## TG 48:4

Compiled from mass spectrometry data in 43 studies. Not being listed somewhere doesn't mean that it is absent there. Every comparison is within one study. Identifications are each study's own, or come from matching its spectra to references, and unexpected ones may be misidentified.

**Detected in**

blood plasma (Homo sapiens)  8 studies
feces (Homo sapiens)  3 studies
liver (Mus musculus)  3 studies
blood serum (Homo sapiens)  2 studies
liver (Homo sapiens)  2 studies
blood plasma (Mus musculus)  2 studies
lung airways (Mus musculus)  2 studies
blood serum (Mus musculus)  2 studies
heart (Mus musculus)  2 studies
head (Drosophila melanogaster)  1 study
adipocytes (Homo sapiens)  1 study
K562 cells (Homo sapiens)  1 study
breast milk (Homo sapiens)  1 study
subcutaneous adipose tissue (Homo sapiens)  1 study
visceral adipose tissue (Homo sapiens)  1 study
hepatocytes (Homo sapiens)  1 study
thyroid (Homo sapiens)  1 study
aortic valve (Homo sapiens)  1 study
Hep3B cells (Homo sapiens)  1 study
epididymal adipose tissue (Mus musculus)  1 study
skeletal muscle (Mus musculus)  1 study
cecum (Mus musculus)  1 study
cecum (Mus musculus with Bacteroides thetaiotaomicron)  1 study
ear skin (Mus musculus)  1 study
blood serum (Mus musculus with Toxoplasma gondii)  1 study
inguinal adipose tissue (Mus musculus)  1 study
perigonadal adipose tissue (Mus musculus)  1 study
MC38 tumor (Mus musculus)  1 study
visceral adipose tissue (Mus musculus)  1 study
portal vein plasma (Mus musculus)  1 study
cecal contents (Mus musculus)  1 study
blood serum (Rattus norvegicus)  1 study
heart (Rattus norvegicus)  1 study
blood plasma (Rattus norvegicus)  1 study
fruit (Solanum lycopersicum)  1 study
feces (microbial community with Homo sapiens)  1 study

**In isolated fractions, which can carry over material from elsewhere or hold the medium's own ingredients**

corpus luteum, lipid droplets (Bos taurus)  1 study
blood plasma, lipoprotein fractions (Mus musculus)  1 study

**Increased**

blood plasma of healthy adults in a meal-challenge crossover study; 2 h after GLA-rich meal vs fasting baseline: 24× (n=22)
blood plasma of healthy adults in a meal-challenge crossover study; 2 h after control fat meal vs fasting baseline: 18× (n=20)
blood plasma of healthy adult volunteers; 2 h vs 0 h after a control-fat meal: 16× (n=20)
blood plasma of healthy adult volunteers; 4 h vs 0 h after a control-fat meal: 13× (n=20)
blood plasma of healthy adult volunteers; 2 h vs 0 h after a gamma-linolenic acid (borage oil) meal: 26× (n=22)
blood plasma of healthy adult volunteers; 4 h vs 0 h after a gamma-linolenic acid (borage oil) meal: 22× (n=22)
blood plasma of healthy adults; 2 h after control fat meal vs before the meal: 16× (n=20)
blood plasma of healthy adults; 4 h after control fat meal vs before the meal: 13× (n=20)
blood plasma of healthy adults; 2 h after GLA-rich borage oil meal vs before the meal: 22× (n=22)
blood plasma of healthy adults; 4 h after GLA-rich borage oil meal vs before the meal: 17× (n=22)
blood plasma of healthy adults; 2 h vs 0 h after control fat meal: 15× (n=20)
blood plasma of healthy adults; 4 h vs 0 h after control fat meal: 12× (n=20)
blood plasma of healthy adults; 2 h vs 0 h after gamma-linolenic acid fat meal: 22× (n=22)
blood plasma of healthy adults; 4 h vs 0 h after gamma-linolenic acid fat meal: 16× (n=22)
blood plasma of healthy adults; 2 h vs 0 h after a control fat meal: 16× (n=20)
blood plasma of healthy adults; 4 h vs 0 h after a control fat meal: 13× (n=20)
blood plasma of healthy adults; 2 h vs 0 h after a gamma-linolenic acid-rich fat meal: 19× (n=22)
blood plasma of healthy adults; 4 h vs 0 h after a gamma-linolenic acid-rich fat meal: 16× (n=22)
blood plasma of healthy adult volunteers; 2 h after GLA fat meal vs baseline: 35× (n=22)
blood plasma of healthy adult volunteers; 4 h after GLA fat meal vs baseline: 28× (n=22)
blood plasma of healthy adult volunteers; 2 h after control fat meal vs baseline: 22× (n=20)
blood plasma of healthy adult volunteers; 4 h after control fat meal vs baseline: 19× (n=20)
blood plasma of healthy adult humans; 2 h vs 0 h after control fat meal: 27× (n=20)
blood plasma of healthy adult humans; 4 h vs 0 h after control fat meal: 24× (n=20)
blood plasma of healthy adult humans; 2 h vs 0 h after gamma-linolenic acid fat meal: 35× (n=22)
blood plasma of healthy adult humans; 4 h vs 0 h after gamma-linolenic acid fat meal: 28× (n=22)
blood plasma of healthy adults; 2 h after control fat meal vs before the meal: 29× (n=20)
blood plasma of healthy adults; 4 h after control fat meal vs before the meal: 24× (n=20)
blood plasma of healthy adults; 2 h after GLA-rich borage oil meal vs before the meal: 39× (n=22)
blood plasma of healthy adults; 4 h after GLA-rich borage oil meal vs before the meal: 32× (n=22)
blood plasma of healthy adults; 4 h after control fat meal vs before the meal: 18× (n=20)
blood plasma of healthy adults; 4 h after gamma-linolenic acid (borage oil) meal vs before the meal: 26× (n=22)
blood plasma of healthy adult volunteers; enteral nutrition diet vs omnivore diet, day 5: 2.6× (n=9)
blood plasma of rats fed a high-fat diet; after meal vs before meal, high-fat diet: 2.3× (n=10)
stool of healthy adult volunteers; exclusive enteral nutrition diet vs omnivore diet: 2.4× (n=10)
stool of healthy adult volunteers; vegan diet vs omnivore diet: 6.6× (n=8)
human Hep3B cells expressing wild-type PNPLA3; oleic acid (24 h) vs basal medium, in wild-type PNPLA3 cells: 2.2× (n=12)
human Hep3B cells expressing PNPLA3(I148M); oleic acid (24 h) vs basal medium, in PNPLA3(I148M) cells: 2.6× (n=12)
subcutaneous white adipose tissue pools from humans; obese vs lean, subcutaneous depot: 1.9× (n=3)
visceral white adipose tissue pools from humans; obese vs lean, visceral depot: 2.1× (n=3)

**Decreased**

blood plasma of rats fed a high-fat diet vs blood plasma of rats fed a low-fat control diet; high-fat diet vs low-fat control diet, before meal: 3.8× (n=10)
blood plasma of rats fed a high-fat diet vs blood plasma of rats fed a low-fat control diet; high-fat diet vs low-fat control diet, after meal: 1.7× (n=10)
breast milk of lactating women; 3 months after delivery vs at delivery: 2× (n=44)
ear skin of mice at 10 weeks of age; Spade vs wild type at 10 weeks: 4.4× (n=3)
liver of male C57BL/6J mice; aged (112 weeks) vs young (8 weeks): 2.9× (n=5)
microdissected lung airways of adult male BALB/c mice; house dust mite sensitization vs saline, filtered air: 2.1× (n=8)
visceral adipose tissue of C57BL/6 mice bearing MC38 tumors; high fat diet vs control diet: 1.5× (n=5)